Title: Sus scrofa ACAP2, Arf-GAP with coiled-coil, ANK repeat and PH domain-containing protein

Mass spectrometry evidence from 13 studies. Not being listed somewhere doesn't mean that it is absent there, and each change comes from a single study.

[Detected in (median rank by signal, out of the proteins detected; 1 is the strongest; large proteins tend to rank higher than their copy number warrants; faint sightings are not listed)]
- pancreatic ductal organoids; #1800 of 8300 (1 study)
- caudate nucleus; #1600 of 5100 (1 study)
- endometrium; #1800 of 5100 (1 study)
- breast; #1300 of 2200 (1 study)
- liver; #2200 of 5600 (1 study)
- lung; #2000 of 4600 (1 study)
- cerebral cortex; #2100 of 4600 (1 study)
- pituitary gland; #2700 of 6400 (1 study)
- peripheral blood mononuclear cells; #1800 of 2800 (1 study)
- lung; #3000 of 6100 (1 study)
- jejunum; #2300 of 3500 (1 study)
- anterior pituitary cells; #3600 of 6400 (1 study)
- pancreas; #4300 of 6500 (2 studies, 4000 to 4600)

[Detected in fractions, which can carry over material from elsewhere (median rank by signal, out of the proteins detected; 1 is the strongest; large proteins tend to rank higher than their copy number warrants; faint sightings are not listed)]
- breast, decellularized extracellular matrix; #290 of 1300 (1 study)